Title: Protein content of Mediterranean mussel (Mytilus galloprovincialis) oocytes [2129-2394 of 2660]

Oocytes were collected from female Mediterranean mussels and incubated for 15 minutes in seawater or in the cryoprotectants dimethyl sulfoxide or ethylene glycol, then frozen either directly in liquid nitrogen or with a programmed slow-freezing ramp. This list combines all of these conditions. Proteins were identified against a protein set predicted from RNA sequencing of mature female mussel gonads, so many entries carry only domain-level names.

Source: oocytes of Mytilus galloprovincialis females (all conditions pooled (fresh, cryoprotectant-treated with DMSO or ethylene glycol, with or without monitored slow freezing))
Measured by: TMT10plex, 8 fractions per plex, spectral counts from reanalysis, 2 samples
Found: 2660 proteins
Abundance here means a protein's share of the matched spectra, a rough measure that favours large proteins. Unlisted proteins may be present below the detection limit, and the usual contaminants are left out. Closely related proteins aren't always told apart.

Gene name,Description,Share (ppm)
MGAL_10B057028,Tyrosine--tRNA ligase,66
AM593_10182,Uridylate-specific endoribonuclease,66
MGAL_10B034768,RING-type E3 ubiquitin transferase,66
MGAL_10B092135,NUP160 C-terminal TPR domain-containing protein,66
MGAL_10B005185,Phenylalanyl-tRNA synthetase beta chain,66
MGAL_10B028002,Programmed cell death 8 (Apoptosis-inducing factor),66
MGAL_10B052492,Chromatin assembly factor 1 subunit A,66
MGAL_10B032382,Importin-5,66
MGAL_10B005918,Uncharacterized protein,66
MGAL_10B034294,Sec1 family domain-containing protein 1,66
MGAL_10B000573,Ubiquilin-4,66
MGAL_10B055416,Replication factor C subunit 2/4,66
MGAL_10B069237,YTH domain-containing family protein,66
MGAL_10B040306,Nuclear pore complex protein Nup153,66
MGAL_10B054369,Lamin-B receptor,66
MGAL_10B002089,Sec1 family domain-containing protein 2,66
MGAL_10B087211,Protein phosphatase 1B,66
MGAL_10B034037,dynamin GTPase,66
MGAL_10B027878,Ran GTPase-activating protein 1,66
MGAL_10B067558,H15 domain-containing protein,66
MGAL_10B036629,Ropporin-1-like protein,66
MGAL_10B027313,DNA topoisomerase 2-associated protein PAT1,66
MGAL_10B077453,E2 NEDD8-conjugating enzyme,66
MGAL_10B089546,AP-1 complex subunit mu,66
MGAL_10B036007,Phospholipase A-2-activating protein,66
MGAL_10B030826,COP9 signalosome complex subunit 2,66
MGAL_10B057459,SWI/SNF-related matrix-associated actin-dependent regulator of chromatin subfamily D,66
MGAL_10B021945,Serrate RNA effector molecule homolog,65
MGAL_10B069900,Replication factor C subunit 1,65
MGAL_10B062630,Protein polybromo-1,65
MGAL_10B068326,"Cytochrome P450, family 49, subfamily A",65
MGAL_10B090035,3'-phosphate/5'-hydroxy nucleic acid ligase,65
MGAL_10B088148,Synaptobrevin homolog YKT6,57
MGAL_10B010028,FAD-dependent oxidoreductase domain-containing protein 1,57
MGAL_10B091624,Peroxidase,57
MGAL_10B078363,Low-density lipoprotein receptor-related protein 1 (Alpha-2-macroglobulin receptor),57
MGAL_10B011640,"Serine beta-lactamase-like protein LACTB, mitochondrial",57
MGAL_10B071520,Uncharacterized protein,57
MGAL_10B034300,Acyl-coenzyme A thioesterase 13,57
p1,Large ribosomal subunit protein P1,57
MGAL_10B057576,Carbohydrate sulfotransferase,57
MGAL_10B060533,Fucosyltransferase,57
MGAL_10B064576,Laminin G domain-containing protein,57
MGAL_10B030507,Methyltransferase FkbM domain-containing protein,57
MGAL_10B079229,Signal transducing adaptor molecule,56
MGAL_10B046894,DUF1772 domain-containing protein,56
MGAL_10B039760,Mitochondrial protein import protein ZIM17,56
MGAL_10B076749,MEGF8,56
MGAL_10B066937,H-type lectin domain-containing protein,56
MGAL_10B092341A,ENTH domain-containing protein,56
MGAL_10B046166,Phospholipid scramblase,56
MGAL_10B045287,Stromal interaction molecule 1,56
MGAL_10B058865,"Sulfide:quinone oxidoreductase, mitochondrial",56
AM593_02236,Uncharacterized protein,56
MGAL_10B081878,Lipase maturation factor 1/2 C-terminal domain-containing protein,56
MGAL_10B016393,Ankyrin repeat-rich membrane spanning protein,56
MGAL_10B007503,Glutaredoxin 3,56
MGAL_10B002803,Uncharacterized protein,56
MGAL_10B017303,Insulysin,56
MGAL_10B015194,"Methionyl-tRNA formyltransferase, mitochondrial",56
MGAL_10B069182,3-hydroxybutyrate dehydrogenase,56
MGAL_10B027864,DEP domain-containing protein,56
MGAL_10B033196,isoleucine--tRNA ligase,56
MGAL_10B066083,Leukotriene A(4) hydrolase,56
MGAL_10B039748,FAD synthase,56
MGAL_10B002112,TATA box-binding protein-associated factor RNA polymerase I subunit A,56
MGAL_10B036565,DUF1279 domain-containing protein,56
MGAL_10B028475,Uncharacterized protein,56
MGAL_10B019292,Small subunit ribosomal protein S28,56
MGAL_10B003529,Molecular chaperone HscB,56
MGAL_10B060697,Translation initiation factor 3 subunit J,56
MGAL_10B027500,Uncharacterized protein,56
MGAL_10B016101,"Methionine--tRNA ligase, mitochondrial",56
MGAL_10B068831,Meiosis expressed gene 1 protein homolog,56
LSM4,U6 snRNA-associated Sm-like protein LSm4,56
MGAL_10B064142,Poly [ADP-ribose] polymerase,56
MGAL_10B085052,tRNA (Cytosine34-C5)-methyltransferase,56
MGAL_10B075860,Band 7 domain-containing protein,56
MGAL_10B013679,Integrin alpha 9,56
MGAL_10B012434,"Choline monooxygenase, chloroplastic",56
AM593_05617,Solute f6 carrier family 35 member,56
MGAL_10B023572,Double-stranded RNA-binding protein Staufen,56
MGAL_10B068879,Endoplasmic reticulum-Golgi intermediate compartment protein 2,56
MGAL_10B087702,Uncharacterized protein,56
MGAL_10B077644,Uncharacterized protein,56
MGAL_10B045577,Proline dehydrogenase,56
MGAL_10B063281,Low-density lipoprotein receptor-related protein 1 (Alpha-2-macroglobulin receptor),56
MGAL_10B088903,Winged helix-turn-helix domain-containing protein,56
MGAL_10B030128,palmitoyl-protein hydrolase,56
MGAL_10B087582,Membrane-associated tyrosine- and threonine-specific cdc2-inhibitory kinase,56
MGAL_10B027485,Agmatinase,56
MGAL_10B071040,Protein glucosyltransferase,56
MGAL_10B092275A,Dyskerin-like domain-containing protein,56
MGAL_10B085915,Carbohydrate sulfotransferase,56
MGAL_10B078177,Meiosis arrest female protein 1,56
MGAL_10B069681,BCL2-associated athanogene 6,56
MGAL_10B023995,Uncharacterized protein,56
MGAL_10B090484,Uncharacterized protein,56
MGAL_10B009460,LRRCT domain-containing protein,56
MGAL_10B014932,C2 domain-containing protein,56
MGAL_10B071806,Xanthine dehydrogenase/oxidase,56
MGAL_10B032073,Cyclin-like domain-containing protein,54
MGAL_10B012323,Histone-binding protein RBBP4,54
MGAL_10B092230A,ER membrane protein complex subunit 7 beta-sandwich domain-containing protein,54
MGAL_10B044357,Deoxyribodipyrimidine photo-lyase,54
MGAL_10B019624,Ubiquitin-fold modifier 1,54
MGAL_10B064187,Matrix metalloproteinase-14 (Membrane-inserted),54
MGAL_10B007197,Mitochondrial import receptor subunit TOM7 homolog,54
MGAL_10B017527,Cullin-5,54
MGAL_10B061520,Cytochrome b561 domain-containing protein,54
MGAL_10B021767,"N-acetylglucosamine-1-phosphate transferase, gamma subunit",54
MGAL_10B070073,Mitochondrial import inner membrane translocase subunit Tim21,54
MGAL_10B071149,SAP domain-containing ribonucleoprotein,54
MGAL_10B002999,SWI/SNF-related matrix-associated actin-dependent regulator of chromatin subfamily B member 1,54
MGAL_10B001514,"Acyl-CoA synthetase short-chain family member 3, mitochondrial",54
MGAL_10B084074,RNA-binding protein 8A,54
MGAL_10B093292,Cyclin-L1,54
MGAL_10B034262,phosphoribosylamine--glycine ligase,54
MGAL_10B002920,"Dynein heavy chain, axonemal",54
MGAL_10B056599,Tubulin alpha chain,54
MGAL_10B076821,Neurotransmitter-gated ion-channel ligand-binding domain-containing protein,54
MGAL_10B043314,Gamma-secretase subunit APH-1A,54
MGAL_10B003096,Uncharacterized protein,54
MGAL_10B028507,Zinc finger Ran-binding domain-containing protein 2,54
MGAL_10B062837,BOS complex subunit TMEM147,54
MGAL_10B025959,Hyaluronan-mediated motility receptor,54
MGAL_10B012331,BSD domain-containing protein,54
MGAL_10B008185,Glycoprotein-N-acetylgalactosamine 3-beta-galactosyltransferase 1,54
MGAL_10B062710,Insulysin,54
MGAL_10B013938,"ATP-binding cassette, subfamily C (CFTR/MRP), member 5",54
MGAL_10B023888,Protein TEX261,54
MGAL_10B033410,Symplekin,54
MGAL_10B032907,"DNA-directed RNA polymerases I, II, and III subunit RPABC1",54
MGAL_10B065698,Ubiquitin carboxyl-terminal hydrolase 7,54
MGAL_10B035934,Charged multivesicular body protein 4,54
MGAL_10B045938,Uncharacterized protein,54
MGAL_10B091481,Kinase,54
MGAL_10B029938,DnaJ homolog subfamily C member 2,54
MGAL_10B056103,E3 ubiquitin-protein ligase MYCBP2,54
MGAL_10B064852,Phospholipid scramblase,54
MGAL_10B044209,"Beta-1,4-galactosyltransferase 1",54
MGAL_10B068570,Calcium and integrin-binding protein 1,54
MGAL_10B038642,Multiple inositol polyphosphate phosphatase 1,54
MGAL_10B025022,Histone H2A,54
MGAL_10B044022,DNA-directed RNA polymerase subunit,54
MGAL_10B060474,Sialin,54
MGAL_10B015778,"Splicing factor, arginine/serine-rich 1/9",54
MGAL_10B034149,Pre-mRNA-processing factor 6,54
MGAL_10B015884,Chloride channel 7,54
MGAL_10B078685,Uncharacterized protein,54
MGAL_10B042047,Phospholipid-transporting ATPase,54
MGAL_10B000665,Selenoprotein K,54
MGAL_10B027680,Protein RFT1 homolog,54
MGAL_10B012243,Cytoskeleton-associated protein 5,54
MGAL_10B044039,GST N-terminal domain-containing protein,54
MGAL_10B093982,peptide-methionine (R)-S-oxide reductase,54
MGAL_10B002507,Tetraspanin-18,54
MGAL_10B038825,Anion exchange protein,54
MGAL_10B026515,Pleiotrophin/Midkine C-terminal domain-containing protein,54
MGAL_10B092224A,acetate--CoA ligase,54
MGAL_10B057308,Acylglycerol lipase,54
MGAL_10B023730,Splicing factor 3A subunit 3,54
MGAL_10B030789,tRNA (Cytosine34-C5)-methyltransferase,54
MGAL_10B090681,Dehydrogenase/reductase SDR family member X,54
MGAL_10B092301A,Gephyrin,54
MGAL_10B029558,ACB domain-containing protein,54
MGAL_10B045421,valine--tRNA ligase,54
MGAL_10B013810,Non-lysosomal glucosylceramidase,54
MGAL_10B053799,Mitochondrial 2-oxodicarboxylate carrier,54
MGAL_10B053053,tRNA (Cytosine34-C5)-methyltransferase,54
MGAL_10B071186,Protein-L-isoaspartate O-methyltransferase,54
MGAL_10B087728,"Solute carrier family 7 (L-type amino acid transporter), member 9",54
MGAL_10B081065,2'-5'-oligoadenylate synthetase 1 domain-containing protein,54
MGAL_10B064042,Transmembrane protein 223,54
MGAL_10B065192,Alkylhydroperoxidase,54
MGAL_10B003248,"Translation initiation factor IF-2, mitochondrial",54
MGAL_10B049078,Cleavage and polyadenylation specificity factor subunit 1,54
MGAL_10B041582,Disks large protein 1,54
MGAL_10B093451,CSD domain-containing protein,54
MGAL_10B077281,Uncharacterized protein,54
MGAL_10B057409,Ig-like domain-containing protein,54
MGAL_10B026642,Eukaryotic translation initiation factor 5B,54
MGAL_10B055139,"Solute carrier family 12 (Sodium/potassium/chloride transporter), member 2",54
MGAL_10B060544,Small ribosomal subunit protein uS12m,54
MGAL_10B000819,Uncharacterized protein,54
MGAL_10B026612,Uncharacterized protein,54
MGAL_10B052310,Oxysterol-binding protein-related protein 5/8,54
MGAL_10B024948,Xaa-Pro dipeptidase,54
MGAL_10B057115,Large ribosomal subunit protein mL54,54
hsc71,Heat shock cognate 71,53
MGAL_10B069846,THO complex subunit 4,53
MGAL_10B056661,Reticulon-1,53
MGAL_10B048588,Cadherin domain-containing protein,53
MGAL_10B003603,Tudor domain-containing protein 2,53
MGAL_10B046717,Non-canonical purine NTP phosphatase/PRRC1 domain-containing protein,53
MGAL_10B079793,Rho GDP-dissociation inhibitor,53
MGAL_10B018275,Dynein heavy chain tail domain-containing protein,53
MGAL_10B054017,S-adenosyl-L-methionine-dependent tRNA 4-demethylwyosine synthase TYW1,53
MGAL_10B016664,ATP-dependent RNA helicase SUPV3L1/SUV3,53
MGAL_10B041969,sn-1-specific diacylglycerol lipase ABHD11,53
MGAL_10B023081,Ubiquitin-conjugating enzyme E2 O,53
MGAL_10B065909,DNA primase large subunit,53
MGAL_10B000987,ATP-dependent Clp protease ATP-binding subunit ClpX,53
MGAL_10B040561,Msx2-interacting protein,53
MGAL_10B070077,phosphatidate phosphatase,53
MGAL_10B029769,U6 snRNA-associated Sm-like protein LSm7,53
MGAL_10B058307,Pumilio RNA-binding family,53
MGAL_10B002647,NAD(P)H-hydrate epimerase,53
MGAL_10B036137,Beta-galactosidase,53
MGAL_10B057751,Ceramide synthetase,53
MGAL_10B025752,EF-hand domain-containing protein,53
MGAL_10B081149,Lysosomal dipeptide transporter MFSD1,53
MGAL_10B006652,Proline iminopeptidase,53
MGAL_10B003774,"MFS transporter, VNT family, synaptic vesicle glycoprotein 2",53
MGAL_10B081849,Integrin beta 1,53
MGAL_10B050070,Trpc4-associated protein,53
MGAL_10B025044,BEACH domain-containing protein,53
MGAL_10B084069,Acylamino-acid-releasing enzyme,53
MGAL_10B094107,Cold shock domain-containing protein E1,53
MGAL_10B034411,CDV3-like protein,53
MGAL_10B006328,DNA repair protein RAD50,53
MGAL_10B012065,"Glutamyl-tRNA(Gln) amidotransferase subunit A, mitochondrial",53
MGAL_10B042916,alpha-L-fucosidase,53
AM593_03367,Tubulin chain gamma-1,53
MGAL_10B052706,Hydroxysteroid dehydrogenase-like protein 2,53
MGAL_10B023619,Uncharacterized protein,53
MGAL_10B036126,Serine-threonine kinase receptor-associated protein,53
MGAL_10B061383,CRIB domain-containing protein,53
MGAL_10B010920,Nucleolar protein 58,53
MGAL_10B032881,Actin-related protein 2/3 complex subunit 5,53
MGAL_10B032753,Splicing factor 3A subunit 1,53
MGAL_10B008105,ParB/Sulfiredoxin domain-containing protein,53
MGAL_10B093060,Nuclear pore complex protein Nup62,53
MGAL_10B056412,E3 ubiquitin-protein ligase UBR4,53
MGAL_10B043436,Nuclear cap-binding protein subunit 2,53
MGAL_10B052973,PHD finger-like domain-containing protein 5A,53
MGAL_10B079087,Serine/threonine-protein phosphatase 6 regulatory ankyrin repeat subunit A,53
MGAL_10B007835,Anoctamin,53
MGAL_10B027029,Uncharacterized protein,53
MGAL_10B005294,MAGUK p55 subfamily member 6,53
MGAL_10B065273,Plexin A,53
MGAL_10B076411,IMP dehydrogenase,53
MGAL_10B075334,B box-type domain-containing protein,53
MGAL_10B034793,Cytosolic prostaglandin-E synthase,53
MGAL_10B004097,TM2 domain-containing protein,53
MGAL_10B004513,DnaJ homolog subfamily C member 5,53
MGAL_10B028612,dynamin GTPase,53
MGAL_10B091031,Uncharacterized protein,53
MGAL_10B058900,Aurora kinase,53
MGAL_10B092262B,Adenylosuccinate lyase,53
MGAL_10B027354,ADP-ribosylation factor GTPase-activating protein 2/3,53
MGAL_10B072330,Uncharacterized protein,53
MGAL_10B055419,Protein transport protein sec16,53
MGAL_10B007692,Kinesin-like protein,53
MGAL_10B001186,Nose resistant-to-fluoxetine protein N-terminal domain-containing protein,53
MGAL_10B010577,Heat shock 70 kDa protein 14,53
MGAL_10B035489,Large ribosomal subunit protein mL42,53
MGAL_10B076769,Mediator of RNA polymerase II transcription subunit 14,52
MGAL_10B078820,Protein DJ-1,52
MGAL_10B088425,Tudor domain-containing protein 1/4/6/7,52
MGAL_10B047251,Chromatin assembly factor 1 subunit B,52
MGAL_10B071738,"Dynein heavy chain, axonemal",52
MGAL_10B021028,Uncharacterized protein,52
MGAL_10B001878,Uncharacterized protein,52
MGAL_10B085406,Mitofusin,52
MGAL_10B069153,Signal recognition particle subunit SRP72,52